== Neprilysin (Mme), Mus musculus ==

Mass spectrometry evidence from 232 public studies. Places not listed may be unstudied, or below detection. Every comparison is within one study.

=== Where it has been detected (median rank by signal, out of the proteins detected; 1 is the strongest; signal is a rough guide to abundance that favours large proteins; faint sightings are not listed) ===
  podocytes [#110 of 5500 (2 studies, 90 to 140)]
  feces (microbial community with Mus musculus) [#53 of 500 (4 studies, 26 to 63)]
  glomeruli [#330 of 9700 (1 study)]
  feces [#110 of 560 (2 studies, 40 to 180)]
  intestine [#360 of 6000 (4 studies, 84 to 760)]
  urine [#140 of 610 (4 studies, 58 to 280)]
  kidney glomerulus [#880 of 8800 (1 study)]
  MC3T3 cells [#210 of 480 (1 study)]
  kidney [#690 of 4800 (28 studies, middle half 290 to 1000)]
  glomerulus [#650 of 4200 (5 studies, 250 to 1900)]
  prostate [#570 of 3100 (2 studies, 370 to 770)]
  kidney medullary cells [#720 of 4200 (1 study)]
  lung [#820 of 5000 (21 studies, middle half 570 to 990)]
  gonadal white adipocytes [#1100 of 7600 (1 study)]
  jejunum [#870 of 4500 (4 studies, 45 to 2500)]
  submandibular gland [#840 of 3900 (1 study)]
  back skin dermis [#590 of 1900 (1 study)]
  mIMCD-3 cells [#990 of 5100 (2 studies, 370 to 1600)]
  sperm [#910 of 4200 (3 studies, 380 to 1300)]
  saliva [#780 of 2700 (1 study)]
  sciatic nerve [#1100 of 5500 (6 studies, 270 to 1800)]
  kidney tubules [#1200 of 6100 (2 studies, 1200 to 1300)]
  spermatogonia [#1300 of 7300 (1 study)]
  small intestine [#1100 of 5200 (3 studies, 420 to 1600)]
  lung tumor [#1200 of 5500 (1 study)]
  embryo head [#1400 of 7400 (1 study)]
  epididymal white adipose tissue [#1300 of 5500 (4 studies, 760 to 3400)]
  fibroblasts [#1600 of 7900 (1 study)]
  pulmonary artery smooth muscle cells [#840 of 2200 (1 study)]
  cortical astrocytes [#1500 of 6500 (1 study)]
  ear dermis [#810 of 2000 (1 study)]
  small intestine epithelium [#1200 of 4200 (2 studies, 1100 to 1300)]
  intestinal villus [#600 of 1000 (1 study)]
  dorsal root ganglion [#1800 of 7900 (3 studies, 990 to 2100)]
  intestinal crypt (Paneth cell-enriched) [#630 of 1000 (1 study)]
  embryonic fibroblasts [#1600 of 6400 (14 studies, middle half 970 to 2900)]
  kidney (Mus musculus with Mouse kidney parvovirus) [#930 of 2100 (1 study)]
  subcutaneous adipose tissue [#1600 of 6200 (2 studies, 980 to 2300)]
  alveolar type 2 cells [#1300 of 3700 (1 study)]
  intestinal smooth muscle [#670 of 960 (1 study)]
  visceral adipose tissue [#1800 of 6300 (2 studies, 1500 to 2100)]
  intestinal organoids [#1600 of 4400 (2 studies, 1400 to 1700)]
  testis [#2000 of 6600 (6 studies, 1200 to 3300)]
  abscess interface (Mus musculus with Staphylococcus aureus) [#1100 of 2200 (1 study)]
  kidney cortex [#1000 of 1700 (1 study)]
  calvarial osteoblasts [#1800 of 4800 (1 study)]
  sublingual gland [#1700 of 3900 (1 study)]
  brown adipose tissue [#1800 of 4300 (11 studies, middle half 1300 to 2100)]
  peripheral nerve [#1500 of 2900 (1 study)]
  lung neutrophils [#1700 of 3800 (1 study)]
  cecal contents (microbial community with Mus musculus) [#1200 of 1800 (1 study)]
  adipose tissue [#2400 of 6500 (1 study)]
  bone marrow [#2600 of 7600 (2 studies, 2300 to 2800)]
  subcutaneous white adipose tissue [#2400 of 6100 (3 studies, 2100 to 2900)]
  tendon [#1900 of 3600 (1 study)]
  gonadal adipose tissue [#2500 of 6400 (1 study)]
  striatum [#3100 of 7800 (3 studies, 2800 to 4700)]
  embryonic stem cells [#2500 of 5300 (19 studies, middle half 2000 to 3200)]
  ileum [#2700 of 6100 (1 study)]
  skin [#2600 of 5400 (2 studies, 1400 to 3800)]
  mammary xenograft tumor (Homo sapiens with Mus musculus) [#3200 of 8100 (1 study)]
  CGR8 cells [#2800 of 6000 (1 study)]
  skeletal muscle [#3200 of 6500 (3 studies, 3000 to 5100)]
  liver [#3000 of 5800 (29 studies, middle half 2100 to 3700)]
  CLU177 cells [#2600 of 4100 (1 study)]
  cortico-hippocampal neurons [#2600 of 4000 (1 study)]
  thymus [#4000 of 8000 (1 study)]
  liver-recruited macrophages [#3100 of 4600 (1 study)]
  pluripotent stem cells [#3800 of 7000 (1 study)]
  cerebral cortex [#4300 of 8600 (1 study)]
  spleen [#4200 of 8100 (5 studies, 3000 to 4400)]
  forearm bone [#3800 of 6400 (1 study)]
  primary myoblasts [#3700 of 6000 (1 study)]
  brain [#4200 of 7700 (6 studies, 2300 to 6500)]
  hepatocytes [#4200 of 6600 (3 studies, 2000 to 4900)]
  N9 microglia [#4200 of 6300 (1 study)]
  NSC-34 cells [#4300 of 6300 (1 study)]
  muscle stem cells [#4500 of 6900 (1 study)]
  thoracic aorta [#5000 of 7900 (1 study)]
  hippocampus [#5300 of 8400 (1 study)]
  ovary [#5300 of 7900 (1 study)]
  thalamus [#6100 of 8800 (1 study)]

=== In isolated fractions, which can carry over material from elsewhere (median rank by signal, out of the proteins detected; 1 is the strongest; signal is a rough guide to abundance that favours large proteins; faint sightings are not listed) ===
  MC3T3-E1 cells, matrix vesicles [#27 of 1600 (1 study)]
  intestine, integral membranes [#32 of 1900 (1 study)]
  lung, extracellular vesicles [#73 of 2600 (1 study)]
  embryonic stem cells, cell surface [#48 of 1000 (1 study)]
  embryonic fibroblasts, cell surface [#41 of 570 (1 study)]
  kidney, integral membranes [#78 of 1700 (1 study)]
  MC3T3-E1 osteoblasts, extracellular vesicles [#66 of 650 (1 study)]
  prostate dorsolateral lobe, extracellular matrix [#120 of 1200 (1 study)]
  lung, insoluble fraction [#190 of 2000 (1 study)]
  lung, integral membranes [#230 of 2200 (1 study)]
  lung, nuclear extract [#510 of 7400 (1 study)]
  kidney tubular epithelial cells, mitochondria [#280 of 1400 (1 study)]
  intestinal organoids, mitochondria [#520 of 2700 (1 study)]
  brown adipocytes, mitochondria [#650 of 3200 (1 study)]
  spleen, integral membranes [#640 of 2200 (1 study)]
  kidney, nuclear extract [#1400 of 7200 (1 study)]
  brown adipose tissue, mitochondria [#1200 of 4300 (1 study)]
  gonadal white adipocytes, culture medium [#1700 of 6900 (1 study)]

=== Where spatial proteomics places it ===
  plasma membrane [liver, E14TG2a cells]

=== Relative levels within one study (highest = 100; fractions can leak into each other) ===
  kidney 100, liver 16, brain 11
  kidney 100, lung 19
  kidney 100, liver 24, brain 14
  lung 100, small intestine 48, kidney 42, subcutaneous white adipose tissue 26, down to brain 6
  sciatic nerve 100, dorsal root ganglion 22, dorsal spinal cord 6, paw skin 4

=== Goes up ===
  50 uM H2O2 for 6 h vs untreated — mouse 661W photoreceptor-derived cells — 1.3x (n=3)
  50 uM H2O2 for 12 h vs untreated — mouse 661W photoreceptor-derived cells — 1.5x (n=3)
  obese vs lean mice, ultracentrifugation-isolated AdEVs — adipocyte-derived extracellular vesicles from epididymal white adipose tissue of male C57BL/6J mice, isolated by ultracentrifugation — 1.9x (n=4)
  obese vs lean mice, SEC-isolated AdEVs — adipocyte-derived extracellular vesicles from epididymal white adipose tissue of male C57BL/6J mice, isolated by size-exclusion chromatography — 2x (n=4)
  Emc3 knockout vs floxed control — brown adipose tissue of mice — 2.2x (n=3)
  2iL to serum/LIF for 1 day vs 2iL — mouse E14Tg2a embryonic stem cells — 2.3x (n=3)
  2i + LIF medium vs serum + LIF medium — 46C mouse embryonic stem cells — 2.6x (n=2)
  Lsd1 knockout vs wild type — mouse CCE embryonic stem cells — 1.6x (n=4)
  high-fat diet-induced obesity vs chow-fed control — inguinal white adipose tissue of adult male C57BL/6J mice — 1.8x (n=5)
  differentiated enterocyte-like state (Wnt inhibition with IWP-2) vs crypt-like state (Wnt stimulation with CHIR99021) — mini-gut organoids grown from mouse Lgr5+ intestinal stem cells in Matrigel — 110x (n=3)
  differentiated (Wnt inhibition, IWP-2) vs crypt-like (Wnt stimulation, CHIR99021) — mini-gut organoids grown in Matrigel from mouse Lgr5+ intestinal stem cells — 110x (n=3)
  NPLC0393 vs no NPLC0393, both with CCl4 — liver of male C57BL/6 mice — 1.4x (n=3)
  with gut microbiota vs germ-free, both fed high oleic safflower oil diet — liver of mice — 1.6x (n=5)
  high-fat diet vs low-fat diet — liver of mice — 1.6x (n=5)
  day 21 vs day 7 of osteogenic differentiation — matrix vesicles isolated from extracellular matrix of MC3T3-E1 mouse osteoblast cultures — 2.3x (n=3)
  old vs young — back skin of mice — 1.5x (n=4)
  dietary restriction vs ad libitum feeding — small intestinal crypts of young mice — 1.9x (n=4)
  high-fat diet vs control diet — subcutaneous white adipose tissue of adult male C57BL/6 mice — 2.1x (n=6)
  Mov10l1 conditional knockout vs littermate control — testes of adult mice — 2.2x (n=5)

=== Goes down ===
  Clpp knockout plus Lonp1 knockdown vs control — immortalized mouse embryonic fibroblasts — quantified only in control (n=3)
  48 h of epiblast-like cell induction vs untreated — mouse embryonic stem cells (E14TG2a) differentiated towards epiblast-like cells — 6.1x (n=4)
  72 h of epiblast-like cell induction vs untreated — mouse embryonic stem cells (E14TG2a) differentiated towards epiblast-like cells — 15x (n=4)
  epiblast-like stem cells (72 h) vs 2iL ground state — mouse E14Tg2a embryonic stem cells — 1.7x (n=3)
  2iL to serum/LIF for 3 days vs 2iL — mouse E14Tg2a embryonic stem cells — 1.6x (n=3)
  CHIR99021 only (PD0325901 withdrawn) for 1 day vs 2iL — mouse E14Tg2a embryonic stem cells — 2.7x (n=3)
  CHIR99021 only (PD0325901 withdrawn) for 3 days vs 2iL — mouse E14Tg2a embryonic stem cells — quantified only in 2iL control (n=3)
  wild-type LSD1 rescue vs Lsd1 knockout — mouse CCE embryonic stem cells — 1.7x (n=4)
  catalytic-mutant LSD1 (A540E/K662A) rescue vs Lsd1 knockout — mouse CCE embryonic stem cells — 1.6x (n=4)
  4 weeks high-fat diet then 4 weeks chow vs 8 weeks regular chow — epididymal visceral white adipose tissue of mice — quantified only in chow 8 wk (n=5)
  72 h vs 0 h — mouse embryonic stem cell-derived gastruloids — quantified only in 0 h (n=3)
  96 h vs 0 h — mouse embryonic stem cell-derived gastruloids — quantified only in 0 h (n=3)
  120 h vs 0 h — mouse embryonic stem cell-derived gastruloids — quantified only in 0 h (n=3)
  medium from Atg7 knockout adipocytes vs medium from wild type adipocytes, both on high-fat diet — medium conditioned for 24 h by gonadal white adipose tissue adipocytes from high-fat-diet-fed mice — 5.1x (n=4)
  liver-specific Uox knockout vs control — kidney of mice with hepatocyte-specific Uox deletion and control mice — 2.4x (n=6)
  CCl4 vs olive oil control — liver of male C57BL/6 mice — 1.4x (n=3)
  4 weeks vs 1 week of age — liver of C57BL/6J mice — 110x (n=10)
  hepatocyte Tsc1 knockout with RagA GTP vs wild type — livers of adult female mice after 24 h fasting — 1.6x (n=4)
  liver-specific Lonp1 knockout vs wild type — liver of mice — 3.5x (n=3)
  arachidonic acid-rich ARASCO oil diet vs standard HFFC diet, in Faah S268D knock-in mice — liver of adult mice fed a high-fat, high-fructose, high-cholesterol (HFFC) diet — 1.8x (n=7)
  treadmill exercise training vs sedentary, both on a high-fat diet — liver of mice — 1.6x (n=8)
  bleomycin-induced fibrosis at day 28 vs healthy day 0 — lung tissue of mice — 2.2x (n=4)
  bleomycin vs saline, in Vcan heterozygous mice — lung tissue of mice — 2.7x (n=3)
  bleomycin (21 days) vs PBS, in wild type — lung of adult C57BL/6J mice — 1.8x (n=3)
  14-week-old vs 4-week-old females — sciatic nerve of C57BL/6J mice — 1.8x (n=3)
  spared nerve injury vs sham surgery, 14 days after — sciatic nerve of 4-week-old male mice — 1.6x (n=6)
  imiquimod with vehicle gel vs vehicle gel only — back skin of adult mice — 1.6x (n=6)
  proximal tubule megalin deletion vs Cre-negative control, before cardiac arrest and CPR — 24 h urine collections from adult LRP2(fl/fl);apoE-Cre mice — 2.8x (n=2)

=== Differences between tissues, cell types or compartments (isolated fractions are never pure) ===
  dorsal spinal cord vs dorsal root ganglia — Mus musculus — 4x lower (n=6)
  villi vs crypts, both pair-fed — Mus musculus — quantified only in Villi pair-fed (n=7)
  kidney vs brain — Mus musculus — 9.1x higher (n=2)
  kidney vs brain — Mus musculus — 6.8x higher (n=2)
  kidney vs liver, ZT7 — Mus musculus nuclear extract — 5.6x higher (n=3)
  kidney vs liver, ZT10 — Mus musculus nuclear extract — 12x higher (n=3)
  Lgr5-high cells vs Lgr5-low cells — Mus musculus — 2.1x lower (n=12)
  liver vs brain — Mus musculus — 1.5x higher (n=2)
  liver vs brain — Mus musculus — 1.7x higher (n=2)
  lung vs kidney — Mus musculus — 6.1x lower (n=3)
  lung vs liver, ZT7 — Mus musculus nuclear extract — 45x higher (n=3)
  lung vs liver, ZT10 — Mus musculus nuclear extract — 26x higher (n=3)
  podocytes vs endothelial cells — Mus musculus — 620x higher (n=5)
  epithelial cell-enriched fraction vs whole jejunum tissue — Mus musculus — 3.1x higher (n=9)
  tendon vs muscle-tendon junction — soleus muscle of mice, dissected into parts — 4.3x higher (n=4)

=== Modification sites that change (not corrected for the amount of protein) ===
  S4 phosphorylation (Q61391): HBSS starvation (1 h) vs fed DMEM, in ULK1-re-expressing cells — ULK1/ULK2 double knockout mouse embryonic fibroblasts — 4.2x lower (n=5)
  S6 phosphorylation (Q61391): HBSS starvation (1 h) vs fed DMEM, in ULK1-re-expressing cells — ULK1/ULK2 double knockout mouse embryonic fibroblasts — 6.1x lower (n=5)
  S6 phosphorylation (Q61391): 72 h of epiblast-like cell induction vs untreated — mouse embryonic stem cells (E14TG2a) differentiated towards epiblast-like cells — 4.5x lower (n=4)
  S6 phosphorylation (Q61391): long-acting glucagon analogue vs vehicle, chow diet — liver of mice — 5.4x lower (n=4)
  S6 phosphorylation (Q61391): Fgfr2 lacking exon 18 overexpression vs GFP — mouse NMuMG mammary epithelial cells stably expressing the indicated construct — quantified only in GFP control (n=4)